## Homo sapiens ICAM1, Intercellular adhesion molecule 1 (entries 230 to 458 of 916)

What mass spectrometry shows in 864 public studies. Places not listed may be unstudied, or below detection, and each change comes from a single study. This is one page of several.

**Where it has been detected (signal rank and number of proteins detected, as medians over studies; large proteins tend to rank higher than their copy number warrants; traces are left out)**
- lymph node  rank 1000 of 2000 (1 study)
- UPMD2 cells  rank 1300 of 3200 (1 study)
- SiHa cells (Homo sapiens with Human papillomavirus type 16)  rank 1500 of 3900 (1 study)
- pancreatic neuroendocrine neoplasm  rank 2000 of 7000 (1 study)
- mitral valve  rank 1300 of 3000 (1 study)
- RKO cells  rank 1800 of 5900 (7 studies, 1500 to 3700)
- KBM-7 cells  rank 2100 of 7500 (1 study)
- iPSC-derived astrocytes  rank 2000 of 6900 (3 studies, 1600 to 3900)
- SNU-C5 cells (Homo sapiens with Escherichia coli)  rank 2300 of 9100 (1 study)
- gastric cancer cell lines  rank 2100 of 7500 (1 study)
- skin  rank 1700 of 4700 (5 studies, 340 to 1900)
- MDA-MB-436 cells  rank 1000 of 1600 (1 study)
- bronchial epithelial cells  rank 1700 of 4600 (2 studies, 980 to 2400)
- drain fluid  rank 890 of 1300 (1 study)
- NCI-H1975 cells  rank 1800 of 5500 (2 studies, 1200 to 2500)
- melanoma  rank 2100 of 7300 (3 studies, 1300 to 3500)
- AC16 cells  rank 2000 of 6500 (2 studies, 1700 to 2300)
- kidney tubulointerstitium  rank 2100 of 6800 (1 study)
- brainstem  rank 1600 of 4000 (1 study)
- lung endothelial cells  rank 2300 of 8500 (1 study)
- HBLAK cells  rank 1200 of 2400 (1 study)
- NCI-H2030 cells  rank 1800 of 5000 (1 study)
- Capan-2 cells  rank 1300 of 2400 (1 study)
- MCF7 cells  rank 2300 of 7800 (5 studies, 1200 to 5600)
- kidney endothelial cells  rank 2400 of 8500 (1 study)
- liver  rank 1800 of 4900 (15 studies, middle half 1600 to 2200)
- 293T cells  rank 2200 of 7600 (1 study)
- 293T cells (Homo sapiens with Severe acute respiratory syndrome coronavirus 2)  rank 2200 of 7600 (1 study)
- nasal secretions  rank 960 of 1400 (1 study)
- fibroblastic foci  rank 1200 of 2000 (2 studies, 880 to 1400)
- PC-3 cells  rank 2100 of 6400 (9 studies, middle half 1400 to 2400)
- monocytes (Homo sapiens with Zika virus)  rank 1400 of 2800 (1 study)
- SQ20B cells  rank 1500 of 3200 (1 study)
- Huh7 cells (Homo sapiens with Poliovirus)  rank 1100 of 1800 (1 study)
- HFF cells infected with parasites (Toxoplasma gondii with Homo sapiens)  rank 1700 of 4000 (1 study)
- OCI-Ly1 cells  rank 2400 of 7900 (1 study)
- thrombus  rank 1300 of 2300 (1 study)
- Burkitt lymphoma tumor  rank 1900 of 4900 (1 study)
- HCA2 fibroblasts  rank 1200 of 2000 (1 study)
- glioblastoma tumor  rank 1500 of 3100 (1 study)
- iPSC-derived retinal pigment epithelium  rank 2300 of 7600 (1 study)
- oral squamous cell carcinoma  rank 1800 of 4600 (1 study)
- SUM159PT cells  rank 2000 of 5600 (5 studies, 510 to 3400)
- H4 neuroglioma cells  rank 1600 of 3500 (1 study)
- BT-549 cells  rank 2100 of 5900 (4 studies, 1200 to 2800)
- esophagus  rank 1800 of 4600 (2 studies, 1700 to 2000)
- MCF10A cells  rank 2300 of 7200 (3 studies, 1900 to 4700)
- distal colon  rank 1100 of 1600 (1 study)
- monocytes  rank 1500 of 3000 (3 studies, 560 to 2400)
- HepaRG cells  rank 1300 of 2300 (2 studies, 1100 to 1500)
- C1R cells  rank 1300 of 2200 (1 study)
- SNU-C5 cells  rank 2400 of 8000 (1 study)
- retina  rank 1700 of 4100 (2 studies, 1200 to 2300)
- neutrophils  rank 1700 of 3800 (2 studies, 660 to 2700)
- HFFF-TERT fibroblasts (Homo sapiens with Human betaherpesvirus 5)  rank 2300 of 7000 (2 studies)
- Panc 10.05 cells  rank 2000 of 5500 (1 study)
- proximal colon  rank 1100 of 1600 (1 study)
- colon submucosa/wall  rank 1500 of 3000 (1 study)
- heart left ventricle  rank 2300 of 6800 (2 studies, 2100 to 2400)
- induced hepatocytes  rank 2100 of 5900 (1 study)
- KMS-34 cells  rank 1900 of 4700 (1 study)
- CD8+ CAR-T cells  rank 2200 of 6400 (1 study)
- kidney tubules  rank 2000 of 5000 (1 study)
- HCC1937 cells  rank 1800 of 4100 (1 study)
- MEL202 R625G-DEG cells  rank 2500 of 7900 (1 study)
- MDA-MB-415 cells  rank 1800 of 4000 (1 study)
- MUTZ-3 cells  rank 1800 of 4200 (1 study)
- luminal progenitor cells  rank 2200 of 5800 (1 study)
- craniopharyngioma  rank 1700 of 3600 (1 study)
- K562 cells  rank 2300 of 6200 (20 studies, middle half 1900 to 2900)
- THP-1 macrophages (Homo sapiens with Vaccinia virus)  rank 2400 of 7200 (1 study)
- aortic endothelial cells  rank 2300 of 6100 (2 studies, 1900 to 2600)
- urinary bladder  rank 1900 of 4600 (1 study)
- Huh7 cells (Homo sapiens with Zika virus)  rank 1200 of 1800 (1 study)
- T24 cells  rank 2500 of 7700 (2 studies, 2000 to 3100)
- K029A cells  rank 2400 of 6600 (1 study)
- pancreatic stellate cells  rank 1900 of 4200 (1 study)
- visceral adipose tissue  rank 1400 of 2300 (1 study)
- cervical squamous cell carcinoma cells  rank 2300 of 6300 (1 study)
- stem cell-derived cardiomyocyte aggregates  rank 1800 of 4000 (1 study)
- brain endothelial cells  rank 2700 of 8500 (1 study)
- left ventricle myocardium  rank 1600 of 2800 (1 study)
- sputum  rank 1300 of 1800 (1 study)
- valve interstitial cells  rank 2600 of 7600 (1 study)
- kidney tubular epithelial cells  rank 2800 of 9200 (1 study)
- ARPE-19 cells  rank 2400 of 6600 (2 studies, 2300 to 2500)
- CD4+ T cells  rank 2600 of 7700 (2 studies, 2400 to 2800)
- epithelial cells  rank 1600 of 2900 (1 study)
- hepatocytes  rank 2100 of 5100 (3 studies, 1600 to 2300)
- pericytes (Homo sapiens with Severe acute respiratory syndrome coronavirus 2)  rank 2400 of 6500 (1 study)
- T cells  rank 2000 of 4400 (5 studies, 1300 to 2800)
- olfactory mucosa  rank 1700 of 3300 (1 study)
- ovarian clear cell carcinoma cells  rank 2400 of 6100 (1 study)
- SCC61 cells  rank 1800 of 3300 (1 study)
- cardiac fibroblasts  rank 1700 of 3200 (2 studies, 1200 to 2300)
- LS180 cells  rank 3200 of 11000 (1 study)
- pancreatic stroma  rank 2300 of 5300 (1 study)
- LM3 cells  rank 2300 of 5300 (1 study)
- skull  rank 2000 of 4200 (2 studies, 1900 to 2200)
- myocardium  rank 2400 of 6000 (1 study)
- colorectal tumor  rank 2000 of 4000 (5 studies, 1600 to 2800)
- WM-266-4 cells  rank 1600 of 2500 (1 study)
- U937 cells  rank 2300 of 5400 (6 studies, 360 to 3800)
- LX-2 cells  rank 2700 of 7300 (2 studies, 1300 to 4100)
- skin fibroblasts  rank 2000 of 4100 (5 studies, 1100 to 4800)
- Caco-2 cells  rank 2300 of 5200 (3 studies, 2200 to 2600)
- vertebra  rank 2400 of 5700 (1 study)
- tear fluid  rank 1500 of 2400 (3 studies, 1200 to 2000)
- intermediate monocytes  rank 2000 of 4100 (1 study)
- HPAC cells  rank 1600 of 2400 (1 study)
- BT-20 cells  rank 2500 of 6000 (2 studies, 2400 to 2600)
- ovarian tumor  rank 2700 of 7300 (3 studies, 1400 to 3200)
- meninges  rank 1800 of 3100 (1 study)
- skeletal muscle  rank 2200 of 4700 (3 studies, 920 to 2600)
- Huh1 cells  rank 2500 of 5900 (2 studies, 1700 to 3200)
- synovial fibroblasts  rank 2100 of 4100 (2 studies, 1400 to 2800)
- A549 cells (Homo sapiens with Severe acute respiratory syndrome coronavirus 2)  rank 2500 of 6000 (2 studies, 2400 to 2700)
- breast tumor  rank 2200 of 4600 (5 studies, 1400 to 2600)
- HFF-1 cells (Homo sapiens with Monkeypox virus)  rank 1800 of 3000 (1 study)
- RPTEC/TERT1 cells  rank 2100 of 4000 (1 study)
- iPSC-derived cardiomyocytes  rank 2800 of 7100 (2 studies, 1900 to 3700)
- pancreatic cancer cells  rank 2600 of 6300 (1 study)
- OPM-2 cells  rank 3000 of 8100 (1 study)
- honeycomb cyst airway  rank 2000 of 3500 (1 study)
- colon mucosa  rank 2300 of 4600 (2 studies, 2200 to 2300)
- OKF6/TERT1 cells  rank 2200 of 4100 (1 study)
- cancer-associated fibroblasts  rank 2700 of 6400 (1 study)
- keratinocytes  rank 2200 of 4400 (2 studies, 1200 to 3200)
- intestine  rank 1700 of 2600 (1 study)
- A431 cells  rank 3000 of 7900 (3 studies, 2400 to 3100)
- SCC13 cells  rank 2300 of 4400 (1 study)
- intracellular in epithelial cells (Pseudomonas aeruginosa with Homo sapiens)  rank 2200 of 4200 (1 study)
- KG-1 cells  rank 2700 of 6000 (1 study)
- pericytes (Homo sapiens with Human immunodeficiency virus 1 with Severe acute respiratory syndrome coronavirus 2)  rank 2800 of 6500 (1 study)
- foreskin fibroblasts  rank 1900 of 3000 (3 studies, 1300 to 2100)
- prostate cancer cells  rank 2400 of 4500 (2 studies, 1100 to 3700)
- ileum  rank 2100 of 3500 (1 study)
- DLD-1 cells  rank 2400 of 4600 (7 studies, 1200 to 3800)
- H460 cells  rank 2900 of 6500 (1 study)
- MM.1S cells  rank 3000 of 6900 (4 studies, 2000 to 4200)
- AGS cells  rank 2600 of 5300 (3 studies, 2400 to 2900)
- left ventricle  rank 2700 of 5600 (4 studies, 2500 to 2900)
- MV4-11 cells  rank 3000 of 6700 (5 studies, 300 to 4000)
- NCI-H1568 cells  rank 3100 of 7200 (1 study)
- NCI-H292 cells  rank 2800 of 6000 (1 study)
- trophectoderm stem cells  rank 2000 of 3000 (1 study)
- HGEK-16 gingival keratinocytes (Homo sapiens with Aggregatibacter aphrophilus with Aggregatibacter actinomycetemcomitans)  rank 2100 of 3300 (1 study)
- occipital artery  rank 2400 of 4200 (1 study)
- high-grade glioma  rank 2500 of 4600 (1 study)
- iPSC-derived astrocytes (Homo sapiens with JC polyomavirus)  rank 3200 of 7600 (1 study)
- hepatocyte spheroids  rank 2100 of 3200 (3 studies, 2100 to 2500)
- MelJuSo cells  rank 3000 of 6700 (1 study)
- cardiac microtissue  rank 2100 of 3300 (1 study)
- Caco-2 cells (Homo sapiens with Severe acute respiratory syndrome coronavirus 2)  rank 2700 of 5100 (4 studies, 2200 to 2800)
- H1975 cells  rank 2100 of 3000 (1 study)
- pancreatic tumor epithelium  rank 2100 of 3200 (1 study)
- pancreatic islets  rank 2600 of 4700 (3 studies, 1700 to 4800)
- HPNE cells  rank 2700 of 4900 (1 study)
- 2102Ep cells  rank 2200 of 3200 (1 study)
- MRC-5 cells  rank 2900 of 5900 (1 study)
- PSN1 cells  rank 3600 of 8900 (1 study)
- nasal mucosa  rank 2400 of 4000 (1 study)
- white matter  rank 2800 of 5200 (2 studies, 1100 to 4500)
- MOLM-13 cells  rank 2900 of 5800 (1 study)
- PEO1 cells  rank 3100 of 6300 (1 study)
- COR-L24 cells  rank 3600 of 8500 (1 study)
- articular chondrocytes  rank 3400 of 7200 (1 study)
- right atrial appendage  rank 2500 of 3900 (1 study)
- NCI-H1650 cells  rank 2300 of 3300 (1 study)
- pericytes  rank 3200 of 6500 (1 study)
- lentoid bodies  rank 3800 of 8700 (1 study)
- patient-derived tumoroids  rank 3300 of 6600 (1 study)
- HCT116 cells  rank 3200 of 6300 (9 studies, middle half 2300 to 4300)
- CD4+ CAR-T cells  rank 2900 of 5100 (1 study)
- ES-2 cells  rank 2800 of 4800 (1 study)
- LM2 cells  rank 3500 of 7400 (1 study)
- hippocampus  rank 2700 of 4200 (3 studies, 1800 to 3300)
- colon  rank 2800 of 4600 (4 studies, 1100 to 2900)
- U1 cells (Homo sapiens with Human immunodeficiency virus 1)  rank 3300 of 6400 (1 study)
- AC16 cells (Homo sapiens with Severe acute respiratory syndrome coronavirus 2)  rank 2800 of 4400 (1 study)
- AML cells  rank 3100 of 5700 (1 study)
- femoral artery  rank 2500 of 3600 (1 study)
- LS174T cells  rank 3300 of 6000 (1 study)
- MRC-5 cells (Homo sapiens with Simian adenovirus Y25 with Severe acute respiratory syndrome coronavirus 2)  rank 3200 of 5900 (1 study)
- pelvis  rank 3100 of 5400 (1 study)
- blood neutrophils  rank 2800 of 4300 (4 studies, 1900 to 3000)
- interventricular septum  rank 3100 of 5400 (1 study)
- CA1 region of hippocampus  rank 3100 of 5300 (1 study)
- brain microvascular endothelial cells  rank 3100 of 5300 (3 studies, 1600 to 3500)
- A549 cells  rank 3700 of 7500 (3 studies, 2600 to 4300)
- cultured breast cell line  rank 3600 of 6900 (1 study)
- A375R cells  rank 3200 of 5600 (1 study)
- right atrium  rank 3100 of 5200 (2 studies, 3100 to 3200)
- SH-SY5Y cells  rank 3900 of 8000 (2 studies, 2900 to 5000)
- mesangial cells  rank 3700 of 6800 (1 study)
- GAMG cells  rank 3800 of 7400 (1 study)
- OV231 cells  rank 3800 of 7200 (1 study)
- jejunal mucosa  rank 3600 of 6400 (1 study)
- TEX cells  rank 3700 of 6800 (1 study)
- heart  rank 3000 of 4400 (1 study)
- peripheral blood mononuclear cells  rank 3500 of 5900 (2 studies, 3200 to 3800)
- frontal cortex  rank 3400 of 5500 (2 studies, 2400 to 4300)
- perirhinal cortex  rank 3200 of 4900 (1 study)
- synovial membrane  rank 3800 of 7000 (1 study)
- HaCaT cells (Homo sapiens with Human alphaherpesvirus 1)  rank 3700 of 6600 (1 study)
- dentate gyrus  rank 3200 of 4900 (1 study)
- left atrium  rank 3300 of 5300 (1 study)
- CD4+CCR6+ T cells  rank 3300 of 5000 (1 study)
- exocrine pancreas parenchyma  rank 3600 of 5900 (1 study)
- SU.86.86 cells  rank 4200 of 7900 (1 study)
- gingival fibroblasts (Homo sapiens with Human alphaherpesvirus 1)  rank 3400 of 5200 (1 study)
- midbrain organoids  rank 3700 of 6300 (1 study)
- peripheral blood leukemia cells  rank 3500 of 5600 (1 study)
- RS4;11 cells  rank 3600 of 5800 (1 study)
- KM12SM cells  rank 3900 of 6700 (1 study)
- OVCAR-3 cells  rank 4400 of 8700 (2 studies, 4200 to 4600)
- exocrine pancreas  rank 3600 of 5800 (2 studies, 2700 to 4500)
- cerebral cortex  rank 3700 of 6100 (2 studies, 3400 to 4000)
- KURAMOCHI cells  rank 3400 of 5100 (1 study)
- substantia nigra  rank 3500 of 5200 (1 study)
- SW620 cells  rank 4300 of 7900 (1 study)
- brain  rank 3700 of 5700 (2 studies, 3200 to 4200)
- KG-1a cells  rank 3800 of 6000 (1 study)
- EBC-1 cells  rank 4200 of 7100 (1 study)
- U-87 MG cells  rank 3700 of 5500 (2 studies, 1500 to 5800)
- pelvis bone marrow  rank 3700 of 5500 (1 study)
- NCI-H660 cells  rank 4900 of 9500 (1 study)
- HaCaT cells  rank 4100 of 6600 (1 study)
- MDA-MB-231-LM2 cells  rank 3800 of 5600 (1 study)